Title: Proteins co-purifying with PilW3-sfGFP from Myxococcus xanthus

PilW3 is one of the minor pilins encoded in a gene cluster together with the large adhesin-like protein PilY1.3; these proteins are proposed to form a complex that primes assembly of the type IVa pilus and sits at its tip. Myxococcus xanthus cells expressing PilW3 fused to superfolder GFP were lysed in detergent and the fusion was captured on GFP-Trap beads, with cells expressing GFP-FLAG serving as the control for proteins binding the beads or the GFP moiety.

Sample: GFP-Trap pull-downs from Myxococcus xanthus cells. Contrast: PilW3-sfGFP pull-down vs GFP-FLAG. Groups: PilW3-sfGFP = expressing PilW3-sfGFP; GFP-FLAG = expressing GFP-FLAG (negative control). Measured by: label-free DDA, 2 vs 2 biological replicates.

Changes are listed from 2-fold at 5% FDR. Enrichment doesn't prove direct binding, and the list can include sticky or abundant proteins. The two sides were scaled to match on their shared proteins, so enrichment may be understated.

Of 1222 proteins compared, 2 were enriched.

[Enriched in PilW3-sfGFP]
MXAN_1367 (Prepilin-type N-terminal cleavage/methylation domain protein): 77x, 2/2 agree.

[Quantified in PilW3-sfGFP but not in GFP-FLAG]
MXAN_1365 (Uncharacterized protein): 2/2 replicates.

Two proteins are enriched: MXAN_1367, which carries a prepilin-type N-terminal cleavage/methylation domain typical of pilins and may include the bait itself, and the uncharacterized protein MXAN_1365, which was not detected in the control. Both are also enriched in pull-downs of a PilY1.3-sfGFP fusion, consistent with membership of the same complex.